## Q13344 (Fus-like protein), Homo sapiens

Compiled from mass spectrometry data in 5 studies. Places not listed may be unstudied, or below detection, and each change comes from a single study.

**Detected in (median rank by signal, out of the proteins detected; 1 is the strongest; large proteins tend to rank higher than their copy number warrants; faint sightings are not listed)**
hTERT-BJ-5ta fibroblasts | no. 410 of 2300 (1 study)
coronary artery smooth muscle cells | no. 930 of 3600 (2 studies, 780 to 1100)
mitral valve | no. 500 of 780 (1 study)
craniopharyngioma | no. 2000 of 5300 (1 study)